Obp56e GEO08224p1 in Drosophila melanogaster

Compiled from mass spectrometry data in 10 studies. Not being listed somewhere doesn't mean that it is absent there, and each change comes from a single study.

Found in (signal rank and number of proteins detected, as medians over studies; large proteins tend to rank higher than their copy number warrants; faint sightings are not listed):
- female reproductive tract — rank 180 of 1700 (1 study)
- whole body — rank 820 of 4300 (2 studies, 560 to 1100)
- male accessory gland — rank 590 of 1500 (1 study)
- head — rank 1600 of 5300 (3 studies, 1600 to 2300)
- larva — rank 1700 of 5100 (2 studies, 1000 to 2500)
- testis — rank 2700 of 5700 (1 study)
- prepupa — rank 4400 of 6900 (1 study)

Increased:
- fat body of third instar Drosophila melanogaster larvae | POLγ exonuclease-deficient mtDNA mutator vs tamas wild-type control | 3.1x (n=4)
- indirect flight muscles of adult Drosophila melanogaster | salm knockdown vs wild type | 3.5x (n=2)

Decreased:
- dissected guts of adult male Drosophila melanogaster | P. entomophila infection (6 h) vs uninfected | quantified only in male uninfected (n=5)
- dissected guts of adult male Drosophila melanogaster | P. entomophila infection (16 h) vs uninfected | quantified only in male uninfected (n=5)
- whole Drosophila melanogaster flies | germ-free vs conventionally reared | 2.3x (n=3)

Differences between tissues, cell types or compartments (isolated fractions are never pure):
- Drosophila melanogaster | jump muscle vs flight muscle | 2.2x higher (n=2)